## Drosophila melanogaster mip40 (LD06557p)

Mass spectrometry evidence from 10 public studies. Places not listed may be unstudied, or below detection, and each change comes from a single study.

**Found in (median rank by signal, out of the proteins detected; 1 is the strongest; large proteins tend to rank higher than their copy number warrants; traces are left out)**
• head	#3500 of 5800 (2 studies, 3400 to 3700)
• testis	#3600 of 5700 (1 study)

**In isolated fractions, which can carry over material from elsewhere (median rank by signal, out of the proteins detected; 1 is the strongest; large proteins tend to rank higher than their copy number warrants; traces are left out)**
• embryo, nuclear matrix	#290 of 1300 (1 study)
• embryo, nucleus	#880 of 3600 (1 study)
• Kc167 cells, nucleus	#1000 of 3600 (1 study)

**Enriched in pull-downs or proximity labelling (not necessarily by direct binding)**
• meta-loop anchor L34_A39 DNA vs control DNA pull-down, in DNA pull-downs of in vitro assembled chromatin from Drosophila melanogaster embryo extract incubated with adult head nuclear extract: 2.2-fold (n=3)
• anti-dCoREST pull-down vs IgG control, in anti-dCoREST pull-downs from nuclear extracts of Drosophila melanogaster S2 cells: 3.5-fold (n=4)
• hangover-FLAG anti-FLAG IP vs untagged control anti-FLAG IP, in nuclear extracts of Drosophila S2 cells: 6.3-fold (n=3)
• hangover-GFP anti-GFP IP vs untagged control anti-GFP IP, in nuclear extracts of Drosophila S2 cells: 12-fold (n=3)

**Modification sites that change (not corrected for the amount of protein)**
• K168 SUMOylation (diGly remnant on lysine) (Q7K159): 6xHis-SUMO-TR pull-down vs wild-type control pull-down, in ovaries of adult Drosophila melanogaster, Ni-affinity purified and K-GG enriched: quantified only in His-SUMO (n=3)